Title: Tyrosine-protein kinase sid-3 (sid-3) in Caenorhabditis elegans [Q10925]

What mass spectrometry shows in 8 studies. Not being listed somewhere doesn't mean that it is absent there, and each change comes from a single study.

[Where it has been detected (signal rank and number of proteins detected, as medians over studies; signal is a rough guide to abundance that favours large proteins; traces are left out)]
* whole animal; no. 2700 of 5000 (3 studies, 2400 to 3300)
* whole organism; no. 2600 of 4400 (2 studies, 2000 to 3200)
* young adult; no. 3500 of 5400 (1 study)

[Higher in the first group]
* insoluble fraction of lysate from non-synchronized hsp-17 deletion Caenorhabditis elegans heated at 37 °C | added Sip1 vs no added chaperone | 2.4-fold (n=4)

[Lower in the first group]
* whole adult C. elegans worms | day 5 vs day 1 of adulthood, wild type | quantified only in WT day 1 (n=4)